== Shoulder backfat proteome of Ningxiang barrows at 360 versus 60 days of age (rows 1–289 of 578) ==

The Ningxiang pig is a Chinese native breed that deposits a lot of fat. Backfat was sampled at slaughter from barrows (castrated males) over the shoulder, between the third and fourth ribs, at one year and at 60 days of age. Pigs were raised together under identical conditions, and all tissues were measured in a single isobaric-tag (TMT) experiment.

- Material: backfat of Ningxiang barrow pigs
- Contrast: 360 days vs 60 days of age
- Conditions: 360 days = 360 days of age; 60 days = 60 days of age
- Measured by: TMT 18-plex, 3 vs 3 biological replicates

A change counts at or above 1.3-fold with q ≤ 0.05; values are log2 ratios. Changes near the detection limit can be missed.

Of 5900 proteins compared, 347 were higher and 231 lower in “360 days” than in “60 days”.

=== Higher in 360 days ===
- A0A8D0QBA6 Enoyl-CoA hydratase, mitochondrial	+3.6, q=0.01
- A0A8D2BIC4 Carboxylic ester hydrolase	+3.6, q=0.04
- ACAD8 Acyl-CoA dehydrogenase family member 8 [A0A4X1V9I9]	+2.9, q=0.005
- A0A8D1LQ37 Acetyltransferase component of pyruvate dehydrogenase complex	+2.8, q=0.004
- HSPG2 Basement membrane-specific heparan sulfate proteoglycan core protein [A0A8D1WBM2]	+2.7, q=0.01
- A0A4X1T429 Ig-like domain-containing protein	+2.6, q=0.01
- LOC110258651 Protegrin 3 [A0A287BPW3]	+2.3, q=0.008
- CD9 CD9 antigen [A0A8D1I180]	+2.1, q=0.005
- A0A8D0ITB3 Uncharacterized protein	+2.0, q=0.02
- S100A9 S100 calcium binding protein A9 [K7GME6]	+2.0, q=0.01
- S100A12 Protein S100-A12 [A0A4X1W1C0]	+1.9, q=0.01
- A0A4X1V7Z1 Ig-like domain-containing protein	+1.7, q=0.03
- PRELP Proline and arginine rich end leucine rich repeat protein [A0A8D0N186]	+1.7, q=0.004
- A2M Alpha-2-macroglobulin [A0A8D0UBG5]	+1.7, q=0.04
- A0A8D0KB28 Uncharacterized protein	+1.6, q=0.01
- A0A8D0IJM9 Uncharacterized protein	+1.5, q=0.03
- IGHG5-1 IgG heavy chian constant region [K7ZPU8]	+1.5, q=0.01
- A0A8D0YXQ0 Ig-like domain-containing protein	+1.5, q=0.02
- A0A4X1UWA9 Ig-like domain-containing protein	+1.5, q=0.02
- A0A8D0N618 Ig-like domain-containing protein	+1.4, q=0.01
- SORBS1 Sorbin and SH3 domain containing 1 [A0A8D1GPW6]	+1.4, q=0.02
- Q6RCS8 Tissue factor	+1.4, q=0.05
- KATNAL1 Multifunctional fusion protein [F1RST8]	+1.4, q=0.005
- CLMP CXADR like membrane protein [A0A8D0HPR9]	+1.4, q=0.02
- A0A4X1VGJ5 Gamma-synuclein	+1.3, q=0.009
- A0A8D1KC06 Microfibril-associated glycoprotein 4	+1.3, q=0.01
- CA1 Carbonic anhydrase [A0A287AI92]	+1.3, q=0.01
- A0A481AA16 Endothelial protein C receptor	+1.3, q=0.008
- A0A480MYU1 Beta-parvin	+1.3, q=0.008
- PLE-1 Carboxylic ester hydrolase [A0A1S6L960]	+1.3, q=0.04
- SAA2 Serum amyloid A protein [F1S9C0]	+1.3, q=0.009
- A0A8D0VTD4 Laminin subunit alpha-4	+1.3, q=0.05
- PLIN4 Perilipin-4 [A0A8D1SLL6]	+1.3, q=0.009
- A0A8D0ST59 Fibronectin type-III domain-containing protein	+1.3, q=0.02
- PLE-C4 Carboxylic ester hydrolase [A0A1S6L948]	+1.2, q=0.01
- A0A8D1SVQ3 Azurocidin	+1.2, q=0.03
- A0A8D1FFE5 Protein SGT1 homolog	+1.2, q=0.03
- F1STC2 Ig-like domain-containing protein	+1.2, q=0.02
- A0A8D1Z112 EF-hand domain-containing protein	+1.2, q=0.02
- SDR16C5 Uncharacterized protein [A0A4X1ST96]	+1.2, q=0.008
- THBS1 Uncharacterized protein [A0A8D1EM25]	+1.2, q=0.02
- A0A287B7G0 Ig-like domain-containing protein	+1.1, q=0.02
- S100A10 Calpactin I light chain [F2Z5M2]	+1.1, q=0.005
- LOC110256441 Protegrin 4 [A0A287AFU9]	+1.1, q=0.01
- S100A1 Protein S100 [A0A8D1JTE5]	+1.1, q=0.03
- PCOLCE2 Uncharacterized protein [A0A4X1T707]	+1.1, q=0.02
- A0A8D0I0R0 Uncharacterized protein	+1.1, q=0.01
- A0A8D0V8J0 SMB domain-containing protein	+1.1, q=0.01
- LOC110258323 Protein S100 [A0A286ZP11]	+1.1, q=0.03
- S100A8 Protein S100 [C3S7K5]	+1.1, q=0.02
- COL6A2 Collagen type VI alpha 2 chain [A0A8D0ZYU9]	+1.1, q=0.02
- A0A4X1SGJ1 Decorin	+1.1, q=0.008
- LTBP2 NPC intracellular cholesterol transporter 2 [A0A8D0R1R5]	+1.1, q=0.01
- A0A8D0SB03 Ig mu chain C region	+1.1, q=0.02
- A0A480XF83 Glutathione transferase	+1.0, q=0.04
- A0A480YJ30 Transforming growth factor-beta-induced protein ig-h3	+1.0, q=0.01
- A0A8D0LLQ2 Uncharacterized protein	+1.0, q=0.02
- A0A8D0PSZ3 Family with sequence similarity 180 member B	+1.0, q=0.03
- F6PXR6 Four and a half LIM domains protein 1 isoform 5	+1.0, q=0.01
- A0A480UJS2 Laminin subunit alpha-5 isoform X1	+1.0, q=0.03
- A0A075B7I6 Ig-like domain-containing protein	+1.0, q=0.03
- S100A6 Protein S100-A6 [A0A8D1WLC3]	+1.0, q=0.04
- UCHL1 Ubiquitin carboxyl-terminal hydrolase isozyme L1 [Q6SEG5]	+1.0, q=0.009
- A0A8D1TJE4 Inter-alpha-trypsin inhibitor heavy chain H5	+1.0, q=0.03
- CRP C-reactive protein [A0A5G2QGA4]	+1.0, q=0.03
- A0A8D0VF40 Bifunctional epoxide hydrolase 2	+1.0, q=0.04
- EPX Eosinophil peroxidase [A0A4X1SJY2]	+1.0, q=0.01
- A0A286ZYQ7 Ig-like domain-containing protein	+0.9, q=0.04
- LOC100515788 Globin domain-containing protein [A0A8D0XFA2]	+0.9, q=0.03
- C1QTNF7 C1q and TNF related 7 [A0A5G2REI7]	+0.9, q=0.01
- ANXA2 Annexin [A0A4X1TPP0]	+0.9, q=0.05
- A0A8D0VA63 Crystallin zeta like 1	+0.9, q=0.02
- A0A8D2C125 SRCR domain-containing protein	+0.9, q=0.03
- CBS Cystathionine beta-synthase [A0A287AQV4]	+0.9, q=0.01
- NAALAD2 N-acetylated-alpha-linked acidic dipeptidase 2 [A0A8D0RLP2]	+0.9, q=0.02
- Q1KLB4 Putative aldo-keto reductase family 1 member C1	+0.9, q=0.04
- FMO3 Dimethylaniline monooxygenase [A0A1R7SPQ2]	+0.9, q=0.02
- APLE Carboxylic ester hydrolase [A9GYW6]	+0.9, q=0.02
- GPM6B Glycoprotein M6B [A0A8D1Y7W3]	+0.9, q=0.01
- SLC39A14 Solute carrier family 39 member 14 [A0A8D0P8J6]	+0.9, q=0.03
- SH3BGRL2 SH3 domain binding glutamate rich protein like 2 [A0A8D1HKK3]	+0.9, q=0.01
- A0A8D1ZXZ2 Spectrin alpha chain, non-erythrocytic 1	+0.9, q=0.02
- A0A8D0JAE2 Uncharacterized protein	+0.9, q=0.03
- ABI3BP Uncharacterized protein [A0A5G2QWN3]	+0.9, q=0.01
- DDAH2 Dimethylargininase [A0A4X1VDT4]	+0.9, q=0.01
- A0A8D0TSQ0 Uncharacterized protein	+0.9, q=0.03
- A0A8D0PGG6 Serpin domain-containing protein	+0.9, q=0.04
- HTRA4 HtrA serine peptidase 4 [A0A4X1VVQ6]	+0.8, q=0.04
- A0A8D1CPB2 Galectin	+0.8, q=0.02
- IGHG IgG heavy chain [L8B173]	+0.8, q=0.03
- SYPL1 MARVEL domain-containing protein [A0A286ZMT0]	+0.8, q=0.01
- CYBRD1 Cytochrome b reductase 1 [A0A4X1VG68]	+0.8, q=0.04
- A0A8D0R2B6 Ig-like domain-containing protein	+0.8, q=0.02
- GNG7 Guanine nucleotide-binding protein subunit gamma [A0A4X1VSW8]	+0.8, q=0.01
- CARKD ATP-dependent (S)-NAD(P)H-hydrate dehydratase [A0A8D0VC73]	+0.8, q=0.04
- LAMB2 Laminin subunit beta-2 [A0A287AWV5]	+0.8, q=0.004
- EHD2 EH domain containing 2 [A0A8D0QZ29]	+0.8, q=0.009
- PLAAT3 Phospholipase A and acyltransferase 3 [A0A8D0P723]	+0.8, q=0.01
- NID2 Nidogen-2 [A0A8D0NU35]	+0.8, q=0.04
- A0A4X1VHQ0 FAD-binding FR-type domain-containing protein	+0.8, q=0.02
- CRYAB Alpha-crystallin B chain [A0A8D1GP30]	+0.8, q=0.02
- A0A8D0VXC1 Ig-like domain-containing protein	+0.8, q=0.02
- DPP4 Dipeptidyl peptidase 4 [A0A5G2Q7G7]	+0.8, q=0.01
- A0A4X1ULA3 HIT domain-containing protein	+0.8, q=0.008
- BCL2L2-PABPN1 BCL2L2-PABPN1 protein [A0A4D6NWN1]	+0.8, q=0.04
- GNG10 Guanine nucleotide-binding protein subunit gamma [A0A4X1V6Y8]	+0.8, q=0.03
- PSPH O-phosphoserine phosphohydrolase [A0A4X1T1U6]	+0.8, q=0.01
- A0A480XDR9 Biglycan	+0.8, q=0.01
- A0A4X1SJW0 Ig-like domain-containing protein	+0.8, q=0.03
- APN Aminopeptidase [A0A1P8VJR2]	+0.8, q=0.03
- EPB42 TGc domain-containing protein [A0A4X1V764]	+0.8, q=0.01
- LOC106504547 SERPIN domain-containing protein [A0A287B2Z5]	+0.8, q=0.04
- CSF1R Colony stimulating factor 1 receptor [A0A8D1L1S7]	+0.8, q=0.009
- A0A8D0QA78 Serpin domain-containing protein	+0.8, q=0.04
- ITGB1 Integrin beta [A0A4X1TLL1]	+0.8, q=0.02
- MFGE8 Lactadherin [A0A4X1U5W0]	+0.8, q=0.01
- A0A4X1TIY9 Peptidase S1 domain-containing protein	+0.8, q=0.05
- A0A8D1ZXX8 Collagen alpha-5(VI) chain	+0.7, q=0.02
- ALOX15 Polyunsaturated fatty acid lipoxygenase ALOX15 [K7GQF9]	+0.7, q=0.02
- TMEM134 Transmembrane protein 134 [A0A8D1FZE8]	+0.7, q=0.03
- CREG1 Cellular repressor of E1A stimulated genes 1 [A0A8D0MT82]	+0.7, q=0.02
- A0A8D0WUY3 ABC-type glutathione-S-conjugate transporter	+0.7, q=0.009
- MAL2 MAL2 proteolipid protein [C3UP60]	+0.7, q=0.03
- A0A8D1P8Q7 Serine protease HTRA3	+0.7, q=0.03
- A0A068F143 Glutathione peroxidase	+0.7, q=0.009
- A0A4X1TTU2 Acid sphingomyelinase-like phosphodiesterase	+0.7, q=0.03
- TRARG1 Trafficking regulator of GLUT4 (SLC2A4) 1 [A0A8D0LF49]	+0.7, q=0.03
- CCS Copper chaperone for superoxide dismutase [Q6PWT7]	+0.7, q=0.04
- CAVIN3 Caveolae associated protein 3 [A0A8D0V8J8]	+0.7, q=0.009
- RAB3D RAB3D, member RAS oncogene family [A0A8D0M4Y6]	+0.7, q=0.01
- AHSP Alpha-hemoglobin-stabilizing protein [A0A287AK38]	+0.7, q=0.04
- EHD4 Uncharacterized protein [A0A4X1V093]	+0.7, q=0.008
- CAVIN1 Caveolae associated protein 1 [A0A286ZZ97]	+0.7, q=0.01
- RHOQ Ras homolog family member Q [K9IWC9]	+0.7, q=0.04
- GNG11 G protein subunit gamma 11 [A0A8D1SWS0]	+0.7, q=0.02
- LOXL3 Lysyl oxidase homolog [A0A5G2R9V7]	+0.7, q=0.02
- HBB Hemoglobin subunit beta [P02067]	+0.7, q=0.02
- A0A8D1IU40 AHNAK nucleoprotein	+0.7, q=0.03
- A0A8D0NWG3 UPAR/Ly6 domain-containing protein	+0.7, q=0.03
- DMTN Dematin actin binding protein [A0A8D1E7W3]	+0.7, q=0.03
- TWNK SF4 helicase domain-containing protein [A0A4X1U2S5]	+0.7, q=0.02
- VWA1 von Willebrand factor A domain containing 1 [A0A8D0T9R7]	+0.7, q=0.02
- A0A4X1W377 MAM domain-containing protein 2	+0.7, q=0.03
- TTC7B Tetratricopeptide repeat domain 7B [A0A8D1VCV3]	+0.7, q=0.01
- HSPA12A Heat shock protein family A (Hsp70) member 12A [A0A4X1T0F9]	+0.6, q=0.03

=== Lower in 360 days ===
- A0A8D1KX22 Plasminogen	-3.6, q=0.009
- PCK1 Phosphoenolpyruvate carboxykinase (GTP) [A0A6R3G414]	-1.8, q=0.005
- A0A8D0I783 Uncharacterized protein	-1.7, q=0.009
- A0A8D1FN01 Enoyl-CoA hydratase, mitochondrial	-1.7, q=0.04
- Q29320 Lactate dehydrogenase-B	-1.6, q=0.005
- A0A480TMF7 Phosphoinositide phospholipase C	-1.5, q=0.01
- A0A8D1DKH8 Acetyl-CoA acetyltransferase, cytosolic	-1.4, q=0.01
- ISG15 Ubiquitin-like protein ISG15 [A0A8D1ANM0]	-1.4, q=0.01
- ME1 Malic enzyme [A0A5G2RAJ8]	-1.4, q=0.009
- UGP2 UTP--glucose-1-phosphate uridylyltransferase [A0A481C881]	-1.3, q=0.009
- A0A8D0P3H2 Acyl-coenzyme A oxidase	-1.3, q=0.03
- TUBA8 Tubulin alpha chain [A0A8D0S2R3]	-1.2, q=0.008
- A0A8D0WI39 Hydroxyacid-oxoacid transhydrogenase, mitochondrial	-1.2, q=0.03
- A0A8D0NNW4 Plasminogen	-1.1, q=0.01
- MAGED1 Melanoma-associated antigen D1 [A0A5S6GAV2]	-1.1, q=0.01
- A0A8D0TP17 Uncharacterized protein	-1.1, q=0.02
- A0A8D1IQ46 Galectin-3-binding protein	-1.1, q=0.02
- A0A8D0QMV3 Glutathione peroxidase	-1.1, q=0.009
- RCN3 Reticulocalbin 3 [A0A8D1DLQ9]	-1.1, q=0.01
- MX1 Interferon-induced GTP-binding protein Mx1 [P27594]	-1.1, q=0.02
- A0A480YMY1 Peptidylprolyl isomerase	-1.0, q=0.03
- SLC39A7 Zinc transporter SLC39A7 [A0A5G2QIH5]	-1.0, q=0.009
- PPA2 Inorganic diphosphatase [A0A4X1UTA1]	-1.0, q=0.02
- A0A8D2C3G3 threonine--tRNA ligase	-0.9, q=0.03
- A0A480U2E1 Collagen-binding protein	-0.9, q=0.008
- A0A8D0RM00 procollagen-proline 3-dioxygenase	-0.9, q=0.01
- A0A8D0J2P1 Uncharacterized protein	-0.9, q=0.05
- A0A481CEW4 Protein phosphatase 1 regulatory subunit 1A	-0.9, q=0.01
- A0A480MHV6 Pyrroline-5-carboxylate reductase	-0.9, q=0.008
- P4HA1 Procollagen-proline 4-dioxygenase [A0A286ZUW5]	-0.8, q=0.04
- A0A8D0R2Q8 Acetoacetyl-CoA synthetase	-0.8, q=0.01
- FKBP9 Uncharacterized protein [A0A8D0J918]	-0.8, q=0.01
- ACL ATP-citrate synthase [A7UIU7]	-0.8, q=0.02
- DPY19L1 Dpy-19 like C-mannosyltransferase 1 [A0A480QR74]	-0.8, q=0.02
- A0A8D1BB24 A-kinase anchor protein 17A	-0.8, q=0.02
- A0A8D0HXA5 Uncharacterized protein	-0.8, q=0.005
- DDX3X RNA helicase [A0A8D1E6G6]	-0.8, q=0.009
- A0A8D1UYE4 Angiotensin-converting enzyme	-0.8, q=0.02
- A0A8D0WMV5 ACOT2 thioesterase	-0.8, q=0.04
- ACSS3 Acyl-CoA synthetase short-chain family member 3, mitochondrial [A0A8D1XJT9]	-0.8, q=0.009
- MME Atriopeptidase [A0A4X1SQE6]	-0.8, q=0.03
- A0A8D1DXL5 Apolipoprotein A-IV	-0.8, q=0.03
- A0A8D0ZBJ9 Hydroxysteroid dehydrogenase-like protein 2	-0.8, q=0.009
- P4HA2 Procollagen-proline 4-dioxygenase [A0A4X1UT02]	-0.8, q=0.04
- A0A8D0NPK4 Trimethyllysine dioxygenase, mitochondrial	-0.8, q=0.01
- ALDH1B1 Aldehyde dehydrogenase 1A1 [A0A8D1ZUR1]	-0.8, q=0.02
- P3H1 Procollagen-proline 3-dioxygenase [A0A4X1W8F1]	-0.7, q=0.005
- SGK2 Serum/glucocorticoid regulated kinase 2 [A0A8D0WFK4]	-0.7, q=0.008
- SERHL2 AB hydrolase-1 domain-containing protein [A0A4X1W3U6]	-0.7, q=0.05
- MARS1 Methionine--tRNA ligase, cytoplasmic [A0A4X1W5F1]	-0.7, q=0.008
- OXR1 Oxidation resistance 1 [A0A8D0NMX3]	-0.7, q=0.01
- AHSA1 Aha1_N domain-containing protein [A0A4X1T2G4]	-0.7, q=0.05
- CRAT Carnitine O-acetyltransferase [A0A287AVT7]	-0.7, q=0.05
- A0A8D0JYE1 Uncharacterized protein	-0.7, q=0.02
- A0A480JGH8 Pyruvate kinase	-0.7, q=0.01
- A0A480LR40 Tricarboxylate transport protein, mitochondrial isoform a	-0.7, q=0.005
- A0A8D0UCV3 Dihydrolipoamide acetyltransferase component of pyruvate dehydrogenase complex	-0.7, q=0.01
- GNPNAT1 Glucosamine 6-phosphate N-acetyltransferase [F1SFE4]	-0.7, q=0.01
- A0A480HPK9 Histidine--tRNA ligase, cytoplasmic	-0.7, q=0.01
- A0A8D0I7L4 Uncharacterized protein	-0.7, q=0.02
- LACTB2 Beta-lactamase-like protein 2 [F1RU12]	-0.7, q=0.01
- B4GALT4 Beta-1,4-galactosyltransferase 4 [F1SPA3]	-0.7, q=0.01
- A0A8D0LUN3 Electron transfer flavoprotein subunit alpha	-0.7, q=0.01
- COL3A1 Uncharacterized protein [A0A8D2BLC3]	-0.7, q=0.03
- ACLY ATP citrate lyase [A0A8D0NPF0]	-0.6, q=0.008
- A0A4X1VCA9 Nudix hydrolase domain-containing protein	-0.6, q=0.008
- CGREF1 Cell growth regulator with EF hand domain protein 1 [A0A8D0TDZ8]	-0.6, q=0.03
- DHX36 DEAH-box helicase 36 [A0A8D0JTX4]	-0.6, q=0.05
- A0A8D0LNZ9 Uncharacterized protein	-0.6, q=0.03
- ACSF2 Medium-chain acyl-CoA ligase ACSF2, mitochondrial [A0A8D0RUU7]	-0.6, q=0.008
- CARHSP1 Calcium regulated heat stable protein 1 [A0A8D0J8A1]	-0.6, q=0.005
- GORAB RAB6-interacting golgin [A0A8D1AIT1]	-0.6, q=0.02
- MIPEP Mitochondrial intermediate peptidase [A0A5G2RCT6]	-0.6, q=0.008
- HNMT Histamine N-methyltransferase [A0A4X1SZX3]	-0.6, q=0.01
- RBP1 Uncharacterized protein [A0A8D0JIS0]	-0.6, q=0.03
- ACAT1 Acetyl-CoA acetyltransferase 1 [A0A4X1UUQ1]	-0.6, q=0.03
- A0A8D0IKU7 Uncharacterized protein	-0.6, q=0.02
- MARCKSL1 MARCKS like 1 [A0A4X1W0E6]	-0.6, q=0.04
- GLT8D1 Glycosyltransferase 8 domain-containing protein 1 [A0A8D1NW52]	-0.6, q=0.01
- A0A8D1ALN5 Uncharacterized protein	-0.6, q=0.01
- A0A480J3Y8 Atlastin-2 isoform 2	-0.6, q=0.04
- CRTAP Uncharacterized protein [A0A4X1UAM1]	-0.6, q=0.008
- MPC2 Mitochondrial pyruvate carrier [A0A8D0Z006]	-0.6, q=0.008
- NDUFA10 NADH:ubiquinone oxidoreductase subunit A10 [A0A8D0Z1A5]	-0.6, q=0.01
- LOC102159510 Dehydrogenase/reductase SDR family member on chromosome X [A0A287AU92]	-0.6, q=0.008
- HMGB3 High mobility group box 3 [A0A4X1SYN1]	-0.6, q=0.02
- DIPK2A PIP49_C domain-containing protein [A0A4X1T5D8]	-0.6, q=0.02
- A0A480ETI4 N-acetylmuramoyl-L-alanine amidase isoform X1	-0.6, q=0.04
- GTPBP10 GTP-binding protein 10 [A0A8D1CJ99]	-0.6, q=0.03
- A0A8D0JF27 Uncharacterized protein	-0.6, q=0.04
- MAN2A1 Alpha-mannosidase [A0A5G2RDR7]	-0.6, q=0.009
- PHGDH D-3-phosphoglycerate dehydrogenase [K7GNA5]	-0.6, q=0.03
- A0A8D0HL93 Uncharacterized protein	-0.5, q=0.05
- A0A4X1UFY5 Peptidylprolyl isomerase	-0.5, q=0.01
- SGCE Sarcoglycan epsilon [A0A8D0WNA6]	-0.5, q=0.01
- SIRT3 Sirtuin 3 [A0A5G2R1I1]	-0.5, q=0.02
- A0A4X1UAP2 Elongation factor Tu	-0.5, q=0.01
- PCCB Propionyl-CoA carboxylase beta chain, mitochondrial [P79384]	-0.5, q=0.02
- ECI1 Uncharacterized protein [A0A8D0QJI7]	-0.5, q=0.008
- A0A8D0JRW2 Uncharacterized protein	-0.5, q=0.02
- OGDH Oxoglutarate dehydrogenase (succinyl-transferring) [A0A4X1UBK0]	-0.5, q=0.01
- ARSA Arylsulfatase A [A0A5G2QXG4]	-0.5, q=0.01
- SLC25A22 Solute carrier family 25 member 22 [A0A4X1VXK5]	-0.5, q=0.01
- A0A8D0Q6K9 Dihydrolipoyllysine-residue succinyltransferase component of 2-oxoglutarate dehydrogenase complex, mitochondrial	-0.5, q=0.008
- CEBPA CCAAT enhancer binding protein alpha [A0A4X1TNP2]	-0.5, q=0.009
- SEC24D Uncharacterized protein [A0A4X1V2X3]	-0.5, q=0.04
- A0A480TL82 Collagen alpha-2(V) chain	-0.5, q=0.04
- A0A8D1D011 Protein PRRC1	-0.5, q=0.01
- ECH1 Delta(3,5)-Delta(2,4)-dienoyl-CoA isomerase, mitochondrial [A0A8D1EVV3]	-0.5, q=0.02
- A0A8D1S9M7 Nudix hydrolase domain-containing protein	-0.5, q=0.04
- MRPL3 Large ribosomal subunit protein uL3m [A0A140UHW4]	-0.5, q=0.009
- LIAS Lipoyl synthase, mitochondrial [A0A8D1K4T1]	-0.5, q=0.01
- A0A8D0PMD8 Amino acid transporter transmembrane domain-containing protein	-0.5, q=0.01
- MRPS14 Mitochondrial ribosomal protein S14 [A0A8D0YV69]	-0.5, q=0.03
- PTCD3 Uncharacterized protein [A0A8D0J921]	-0.5, q=0.02
- A0A480PW41 Putative histidine--tRNA ligase, mitochondrial isoform 1	-0.5, q=0.01
- A0A8D0RNV9 Peptidyl-prolyl cis-trans isomerase	-0.5, q=0.01
- A0A8D0LMD7 Uncharacterized protein	-0.5, q=0.02
- HDLBP Vigilin [A0A8D0PZ21]	-0.5, q=0.01
- CLPX ATP-dependent clpX-like chaperone, mitochondrial [A0A8D0R5D0]	-0.5, q=0.008
- POR NADPH--cytochrome P450 reductase [A0A4X1ULY9]	-0.5, q=0.04
- MX2 Interferon-induced GTP-binding protein MX2 [T2HW06]	-0.5, q=0.02
- A0A481DNJ7 Farnesyl pyrophosphate synthase isoform a	-0.5, q=0.005
- A0A8D0JT66 Dihydrolipoyl dehydrogenase	-0.5, q=0.008
- IDH2 Isocitrate dehydrogenase [A0A4X1U136]	-0.5, q=0.01
- A0A4X1UWD8 Rhomboid domain-containing protein	-0.5, q=0.009
- A0A4X1W6X7 Serine hydroxymethyltransferase	-0.5, q=0.01
- FDFT1 Squalene synthase [A0A8D1GA98]	-0.5, q=0.02
- UNC119B Unc-119 lipid binding chaperone B [A0A4X1T6Q8]	-0.5, q=0.01
- PCCA Propanoyl-CoA:carbon dioxide ligase subunit alpha [A0A4X1UHD6]	-0.5, q=0.02
- CISD3 CDGSH iron sulfur domain 3 [A0A4X1UIQ5]	-0.5, q=0.03
- NUCB2 Uncharacterized protein [F1S9A4]	-0.5, q=0.04
- NDUFV3 NADH dehydrogenase [ubiquinone] flavoprotein 3, mitochondrial [A0A8D0NZR5]	-0.5, q=0.02
- IRF3 Interferon regulatory factor 3 [A0A8D1DL76]	-0.5, q=0.05
- A0A4X1W8Z6 Solute carrier family 25 member 34	-0.5, q=0.01
- PPIF Peptidyl-prolyl cis-trans isomerase [F1S2E3]	-0.5, q=0.008
- EIF2S3 Protein-synthesizing GTPase [I3LUM9]	-0.5, q=0.02
- HMGN1 High mobility group nucleosome binding domain 1 [A0A8D1E0X6]	-0.5, q=0.009
- A0A8D1DT54 Prolyl 4-hydroxylase alpha subunit domain-containing protein	-0.5, q=0.05
- HADHB Uncharacterized protein [A0A8D1VUA0]	-0.5, q=0.03
- KLHL22 Kelch-like protein 22 [A0A4X1UQQ6]	-0.5, q=0.008
- TIMM44 Mitochondrial import inner membrane translocase subunit TIM44 [A0A4X1VME3]	-0.5, q=0.01
- GCSH Glycine cleavage system H protein [A0A287BA24]	-0.5, q=0.01
- A0A4X1W4A1 Uroporphyrinogen decarboxylase	-0.5, q=0.01

Higher at 360 days are several mitochondrial oxidation enzymes (the fatty-acid enzyme enoyl-CoA hydratase, the valine-catabolism enzyme ACAD8, the E2 subunit of pyruvate dehydrogenase). Immunoglobulins and the neutrophil proteins S100A9 and S100A12 are also higher. Lower at 360 days are PCK1 and malic enzyme, which supply glycerol backbones and NADPH for fat synthesis, and the interferon-induced proteins MX1 and ISG15. Two separate database entries for mitochondrial enoyl-CoA hydratase move in opposite directions, so single entries for that enzyme should be read with care.